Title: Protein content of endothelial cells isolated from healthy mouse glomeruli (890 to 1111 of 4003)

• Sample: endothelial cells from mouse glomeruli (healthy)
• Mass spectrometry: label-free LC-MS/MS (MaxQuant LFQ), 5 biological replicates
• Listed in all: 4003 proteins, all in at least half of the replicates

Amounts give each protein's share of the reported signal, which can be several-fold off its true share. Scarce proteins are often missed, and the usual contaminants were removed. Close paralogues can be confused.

rank,gene,protein_name,share (%),seen_in
890,Ceacam1,Cell adhesion molecule CEACAM1,0.016,5/5
891,Znf512,Zinc finger protein 512,0.016,5/5
892,Ckap5,Cytoskeleton-associated protein 5,0.016,5/5
893,Ifitm3,Interferon-induced transmembrane protein 3,0.016,5/5
894,Ctsd,Cathepsin D,0.016,5/5
895,Cd34,Hematopoietic progenitor cell antigen CD34,0.016,5/5
896,Vps26b,Vacuolar protein sorting-associated protein 26B,0.016,5/5
897,Rala,Ras-related protein Ral-A,0.016,5/5
898,Rbm8a,RNA-binding protein 8A,0.016,5/5
899,Reep5,Receptor expression-enhancing protein 5,0.016,5/5
900,Dnajb11,DnaJ homolog subfamily B member 11,0.016,5/5
901,Alb,Albumin,0.016,5/5
902,Srsf6,Serine/arginine-rich splicing factor 6,0.016,5/5
903,Ndufa8,NADH dehydrogenase [ubiquinone] 1 alpha subcomplex subunit 8,0.016,5/5
904,Rpl34,Large ribosomal subunit protein eL34,0.016,5/5
905,Tnpo1,Transportin-1,0.016,5/5
906,Aldh4a1,"Delta-1-pyrroline-5-carboxylate dehydrogenase, mitochondrial",0.016,5/5
907,Psma7,Proteasome subunit alpha type-7,0.016,5/5
908,Pnn,Pinin,0.016,5/5
909,Mospd2,Motile sperm domain-containing protein 2,0.016,5/5
910,Gna13,Guanine nucleotide-binding protein subunit alpha-13,0.016,5/5
911,Dbnl,Drebrin-like protein,0.016,5/5
912,Psmc5,26S proteasome regulatory subunit 8,0.016,5/5
913,Lyn,Tyrosine-protein kinase Lyn,0.016,5/5
914,Cnp,"2',3'-cyclic-nucleotide 3'-phosphodiesterase",0.016,5/5
915,Inpp5a,Inositol polyphosphate-5-phosphatase A,0.016,5/5
916,Ndufa10,"NADH dehydrogenase [ubiquinone] 1 alpha subcomplex subunit 10, mitochondrial",0.016,5/5
917,Cltb,Clathrin light chain B,0.016,5/5
918,Flot2,Flotillin-2,0.016,5/5
919,Cmpk1,UMP-CMP kinase,0.016,5/5
920,Eogt,EGF domain-specific O-linked N-acetylglucosamine transferase,0.016,5/5
921,Ezr,Ezrin,0.016,5/5
922,Tcerg1,Transcription elongation regulator 1,0.016,5/5
923,Triobp,TRIO and F-actin-binding protein,0.016,5/5
924,Dennd3,DENN domain-containing protein 3,0.016,5/5
925,Gimap5/Gimap3,GTPase IMAP family member 5,0.016,5/5
926,Glo1,Lactoylglutathione lyase,0.016,5/5
927,Bag5,BAG family molecular chaperone regulator 5,0.016,5/5
928,Atp6v1a,V-type proton ATPase catalytic subunit A,0.016,5/5
929,Gtf2i,General transcription factor II-I,0.016,5/5
930,Ccar1,Cell division cycle and apoptosis regulator protein 1,0.016,5/5
931,Snx6,Sorting nexin-6,0.015,5/5
932,Gnaq,Guanine nucleotide-binding protein G(q) subunit alpha,0.015,5/5
933,Idh3g,"Isocitrate dehydrogenase [NAD] subunit gamma 1, mitochondrial",0.015,5/5
934,Stxbp3,Syntaxin-binding protein 3,0.015,5/5
935,Rnf213,E3 ubiquitin-protein ligase RNF213,0.015,5/5
936,Fermt3,Fermitin family homolog 3,0.015,5/5
937,Atp8a1,Phospholipid-transporting ATPase,0.015,5/5
938,Pnkp,Bifunctional polynucleotide phosphatase/kinase,0.015,5/5
939,Skp1,S-phase kinase-associated protein 1,0.015,5/5
940,Ctsb,Cathepsin B,0.015,5/5
941,Dynll1,"Dynein light chain 1, cytoplasmic",0.015,5/5
942,Dnajc8,DnaJ homolog subfamily C member 8,0.015,5/5
943,Myadm,Myeloid-associated differentiation marker,0.015,5/5
944,Clasp2,CLIP-associating protein 2,0.015,5/5
945,Naca,Nascent polypeptide-associated complex subunit alpha,0.015,5/5
946,Psmc6,26S proteasome regulatory subunit 10B,0.015,5/5
947,Srsf5,Serine/arginine-rich splicing factor 5,0.015,5/5
948,Pmm2,Phosphomannomutase 2,0.015,5/5
949,Rbbp7,Histone-binding protein RBBP7,0.015,5/5
950,Puf60,Poly(U)-binding-splicing factor PUF60,0.015,5/5
951,Tln2,Talin-2,0.015,5/5
952,Prdx3,"Thioredoxin-dependent peroxide reductase, mitochondrial",0.015,5/5
953,Rps27,Small ribosomal subunit protein eS27,0.015,5/5
954,Ppm1g,Protein phosphatase 1G,0.015,5/5
955,Kctd12b,Potassium channel tetramerisation domain containing 12b,0.015,5/5
956,Grb2,Growth factor receptor-bound protein 2,0.015,5/5
957,Vasp,Vasodilator-stimulated phosphoprotein,0.015,5/5
958,Ptprb,Receptor-type tyrosine-protein phosphatase beta,0.015,5/5
959,Prpf6,Pre-mRNA-processing factor 6,0.015,5/5
960,Ralgapa1,Ral GTPase-activating protein subunit alpha-1,0.015,5/5
961,Hras,GTPase HRas,0.015,5/5
962,Pcca,"Propionyl-CoA carboxylase alpha chain, mitochondrial",0.015,5/5
963,Rars1,"Arginine--tRNA ligase, cytoplasmic",0.015,5/5
964,Cr1l,Complement component receptor 1-like protein,0.015,5/5
965,Supt5h,Transcription elongation factor SPT5,0.015,5/5
966,St13,Hsc70-interacting protein,0.015,5/5
967,Khdrbs1,"KH domain-containing, RNA-binding, signal transduction-associated protein 1",0.015,5/5
968,Septin10,Septin-10,0.015,5/5
969,Alad,Delta-aminolevulinic acid dehydratase,0.015,5/5
970,Ighm,Immunoglobulin heavy constant mu,0.015,5/5
971,Fabp5,Fatty acid-binding protein 5,0.015,5/5
972,Dnaja1,DnaJ homolog subfamily A member 1,0.015,5/5
973,Rab18,Ras-related protein Rab-18,0.015,5/5
974,Ppp2cb,Serine/threonine-protein phosphatase 2A catalytic subunit beta isoform,0.015,5/5
975,Glyr1,Cytokine-like nuclear factor N-PAC,0.015,5/5
976,Ech1,"Delta(3,5)-Delta(2,4)-dienoyl-CoA isomerase, mitochondrial",0.015,5/5
977,Snx5,Sorting nexin-5,0.015,5/5
978,Rps15a,Small ribosomal subunit protein uS8,0.015,5/5
979,Sf3a3,Splicing factor 3A subunit 3,0.015,5/5
980,Pck2,"Phosphoenolpyruvate carboxykinase [GTP], mitochondrial",0.015,5/5
981,Rps12,Small ribosomal subunit protein eS12,0.015,5/5
982,Gimap1,GTPase IMAP family member 1,0.015,5/5
983,Epn2,Epsin-2,0.015,5/5
984,Magoh/Magohb,Protein mago nashi homolog,0.015,5/5
985,Snx9,Sorting nexin-9,0.014,5/5
986,Dnm1l,Dynamin-1-like protein,0.014,5/5
987,Mtch2,Mitochondrial carrier homolog 2,0.014,5/5
988,Smarca4,SWI/SNF-related matrix-associated actin-dependent regulator of chromatin subfamily A member 4,0.014,5/5
989,Ubr4,E3 ubiquitin-protein ligase UBR4,0.014,5/5
990,Hsd17b12,Very-long-chain 3-oxoacyl-CoA reductase,0.014,5/5
991,Arhgef15,Rho guanine nucleotide exchange factor 15,0.014,5/5
992,Acot2,"Acyl-coenzyme A thioesterase 2, mitochondrial",0.014,5/5
993,Rab8a,Ras-related protein Rab-8A,0.014,5/5
994,Atp6v1b2,"V-type proton ATPase subunit B, brain isoform",0.014,5/5
995,Prkar1a,cAMP-dependent protein kinase type I-alpha regulatory subunit,0.014,5/5
996,Cdc37,Hsp90 co-chaperone Cdc37,0.014,5/5
997,Ap3b1,AP-3 complex subunit beta-1,0.014,5/5
998,Hnrnph3,Heterogeneous nuclear ribonucleoprotein H3,0.014,5/5
999,Arhgap31,Rho GTPase-activating protein 31,0.014,5/5
1000,Sart3,"Spliceosome associated factor 3, U4/U6 recycling protein",0.014,5/5
1001,Tcea1,Transcription elongation factor A protein 1,0.014,5/5
1002,Ndufs2,"NADH dehydrogenase [ubiquinone] iron-sulfur protein 2, mitochondrial",0.014,5/5
1003,Dnajc13,DnaJ heat shock protein family (Hsp40) member C13,0.014,5/5
1004,Strn3,Striatin-3,0.014,5/5
1005,Oxct1,"Succinyl-CoA:3-ketoacid coenzyme A transferase 1, mitochondrial",0.014,5/5
1006,Asap1,"Arf-GAP with SH3 domain, ANK repeat and PH domain-containing protein 1",0.014,5/5
1007,Snx3,Sorting nexin-3,0.014,5/5
1008,Psmd12,26S proteasome non-ATPase regulatory subunit 12,0.014,5/5
1009,Rps10,Small ribosomal subunit protein eS10,0.014,5/5
1010,Akap12,A-kinase anchor protein 12,0.014,5/5
1011,Nomo1,BOS complex subunit NOMO1,0.014,5/5
1012,Bub3,Mitotic checkpoint protein BUB3,0.014,5/5
1013,Swap70,Switch-associated protein 70,0.014,5/5
1014,Tpt1,Translationally-controlled tumor protein,0.014,5/5
1015,Fth1,Ferritin heavy chain,0.014,5/5
1016,Fhod1,FH1/FH2 domain-containing protein 1,0.014,5/5
1017,Col6a2,Collagen alpha-2(VI) chain,0.014,5/5
1018,Erc1,ELKS/Rab6-interacting/CAST family member 1,0.014,5/5
1019,Smchd1,Structural maintenance of chromosomes flexible hinge domain-containing protein 1,0.014,5/5
1020,Psma4,Proteasome subunit alpha type-4,0.014,5/5
1021,Pml,Protein PML,0.014,5/5
1022,Sub1,Activated RNA polymerase II transcriptional coactivator p15,0.013,5/5
1023,Stx2,Syntaxin-2,0.013,5/5
1024,Coro7,Coronin-7,0.013,5/5
1025,Mtarc2,Mitochondrial amidoxime reducing component 2,0.013,5/5
1026,Nedd4,E3 ubiquitin-protein ligase NEDD4,0.013,5/5
1027,Eif3i,Eukaryotic translation initiation factor 3 subunit I,0.013,5/5
1028,Des,Desmin,0.013,5/5
1029,Agrn,Agrin,0.013,5/5
1030,Col4a3,Collagen alpha-3(IV) chain,0.013,5/5
1031,Capg,Macrophage-capping protein,0.013,5/5
1032,Dazap1,DAZ-associated protein 1,0.013,5/5
1033,Srp72,Signal recognition particle subunit SRP72,0.013,5/5
1034,Pi4ka,Phosphatidylinositol 4-kinase alpha,0.013,5/5
1035,U2af1,Splicing factor U2AF 35 kDa subunit,0.013,5/5
1036,Aqp1,Aquaporin-1,0.013,5/5
1037,Cggbp1,CGG triplet repeat-binding protein 1,0.013,5/5
1038,Suclg2,"Succinate--CoA ligase [GDP-forming] subunit beta, mitochondrial",0.013,5/5
1039,Dnaja2,DnaJ homolog subfamily A member 2,0.013,5/5
1040,Caprin1,Caprin-1,0.013,5/5
1041,Psmc3,26S proteasome regulatory subunit 6A,0.013,5/5
1042,Lrrc8c,Volume-regulated anion channel subunit LRRC8C,0.013,5/5
1043,Ap1m1,AP-1 complex subunit mu-1,0.013,5/5
1044,Gnai3,Guanine nucleotide-binding protein G(i) subunit alpha-3,0.013,5/5
1045,Arap3,"Arf-GAP with Rho-GAP domain, ANK repeat and PH domain-containing protein 3",0.013,5/5
1046,Psma3,Proteasome subunit alpha type-3,0.013,5/5
1047,Naxd,ATP-dependent (S)-NAD(P)H-hydrate dehydratase,0.013,5/5
1048,Stat1,Signal transducer and activator of transcription 1,0.013,5/5
1049,Srrm2,Serine/arginine repetitive matrix protein 2,0.013,5/5
1050,Stag1,Cohesin subunit SA-1,0.013,5/5
1051,Usp7,Ubiquitin carboxyl-terminal hydrolase 7,0.013,5/5
1052,Itga1,Integrin alpha-1,0.013,5/5
1053,Trap1,"Heat shock protein 75 kDa, mitochondrial",0.013,5/5
1054,Ppp2r2a,Serine/threonine-protein phosphatase 2A 55 kDa regulatory subunit B alpha isoform,0.013,5/5
1055,Txnl1,Thioredoxin-like protein 1,0.013,5/5
1056,S100a13,Protein S100-A13,0.013,5/5
1057,Eps15,Epidermal growth factor receptor substrate 15,0.013,5/5
1058,Rab35,Ras-related protein Rab-35,0.013,5/5
1059,Rap1b,Ras-related protein Rap-1b,0.013,5/5
1060,Eif4g1,Eukaryotic translation initiation factor 4 gamma 1,0.013,5/5
1061,G3bp1,Ras GTPase-activating protein-binding protein 1,0.013,5/5
1062,Sec24c,"SEC24 homolog C, COPII coat complex component",0.013,5/5
1063,Myh11,Myosin-11,0.013,5/5
1064,Tspan7,Tetraspanin-7,0.013,4/5
1065,Lamp2,Lysosome-associated membrane glycoprotein 2,0.013,5/5
1066,Acap2,"Arf-GAP with coiled-coil, ANK repeat and PH domain-containing protein 2",0.013,5/5
1067,Rpl29,Large ribosomal subunit protein eL29,0.013,5/5
1068,Atic,Bifunctional purine biosynthesis protein ATIC,0.013,5/5
1069,Spr,Sepiapterin reductase,0.013,5/5
1070,Jam3,Junctional adhesion molecule C,0.013,5/5
1071,Csde1,Cold shock domain-containing protein E1,0.013,5/5
1072,Iars1,"Isoleucine--tRNA ligase, cytoplasmic",0.013,5/5
1073,Vps26a,Vacuolar protein sorting-associated protein 26A,0.013,5/5
1074,Ankfy1,Rabankyrin-5,0.013,5/5
1075,Rps6ka3,Ribosomal protein S6 kinase alpha-3,0.013,5/5
1076,Mapk12,Mitogen-activated protein kinase 12,0.013,5/5
1077,Rnpep,Aminopeptidase B,0.013,5/5
1078,U2surp,U2 snRNP-associated SURP motif-containing protein,0.013,5/5
1079,Rcc1,Regulator of chromosome condensation,0.013,5/5
1080,Mtrex,Exosome RNA helicase MTR4,0.013,5/5
1081,Ppfibp1,Liprin-beta-1,0.013,5/5
1082,Crip1,Cysteine-rich protein 1,0.013,5/5
1083,Hsph1,Heat shock protein 105 kDa,0.013,5/5
1084,Kdr,Vascular endothelial growth factor receptor 2,0.013,5/5
1085,Stx4,Syntaxin-4,0.013,5/5
1086,Gbp2,Guanylate-binding protein 2,0.012,5/5
1087,Scamp1,Secretory carrier-associated membrane protein 1,0.012,5/5
1088,Hook3,Protein Hook homolog 3,0.012,5/5
1089,Jcad,Junctional cadherin 5-associated protein,0.012,5/5
1090,Mark2,Serine/threonine-protein kinase MARK2,0.012,5/5
1091,Ppp1r9b,Neurabin-2,0.012,5/5
1092,Rpl37a,Large ribosomal subunit protein eL43,0.012,5/5
1093,Pnp,Purine nucleoside phosphorylase,0.012,5/5
1094,Decr1,"2,4-dienoyl-CoA reductase [(3E)-enoyl-CoA-producing], mitochondrial",0.012,5/5
1095,Usp9x,Ubiquitin carboxyl-terminal hydrolase 9X,0.012,5/5
1096,Cmas,N-acylneuraminate cytidylyltransferase,0.012,5/5
1097,Plcg1,"1-phosphatidylinositol 4,5-bisphosphate phosphodiesterase gamma-1",0.012,5/5
1098,Psmd13,26S proteasome non-ATPase regulatory subunit 13,0.012,5/5
1099,Ctbp2,C-terminal-binding protein 2,0.012,5/5
1100,Npepps,Puromycin-sensitive aminopeptidase,0.012,5/5
1101,Mfsd6,Major facilitator superfamily domain-containing protein 6,0.012,5/5
1102,Eif3d,Eukaryotic translation initiation factor 3 subunit D,0.012,5/5
1103,Sec63,Translocation protein SEC63 homolog,0.012,5/5
1104,Ppp1cb,Serine/threonine-protein phosphatase PP1-beta catalytic subunit,0.012,5/5
1105,Sf3a2,Splicing factor 3A subunit 2,0.012,5/5
1106,Ccdc47,PAT complex subunit CCDC47,0.012,5/5
1107,Rpl36a,Large ribosomal subunit protein eL42,0.012,5/5
1108,Rbbp9,Serine hydrolase RBBP9,0.012,5/5
1109,Otub1,Ubiquitin thioesterase OTUB1,0.012,5/5
1110,Rab21,Ras-related protein Rab-21,0.012,5/5
1111,Eif3e,Eukaryotic translation initiation factor 3 subunit E,0.012,5/5